# Glutaredoxin (PP_1081) in Pseudomonas putida [Q88NX2]

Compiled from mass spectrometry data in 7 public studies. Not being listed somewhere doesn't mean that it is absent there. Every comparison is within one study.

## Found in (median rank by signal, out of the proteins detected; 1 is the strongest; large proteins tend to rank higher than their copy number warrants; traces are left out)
cultured cells [#530 of 1800 (7 studies, 340 to 610)]

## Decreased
acetate vs glucose as carbon source, in Pseudomonas putida KT2440 wild-type strain cultures: 3.2-fold (n=3)
acetate-evolved clone vs parental strain, both grown in 100 mM acetate, in genome-reduced Pseudomonas putida KT2440 SEM1.4 cells grown on acetate minimal medium: 1.9-fold (n=4)
gacA E197K and fabB L77P double mutant vs parental strain, both grown in 100 mM acetate, in genome-reduced Pseudomonas putida KT2440 SEM1.4 cells grown on acetate minimal medium: 1.6-fold (n=4)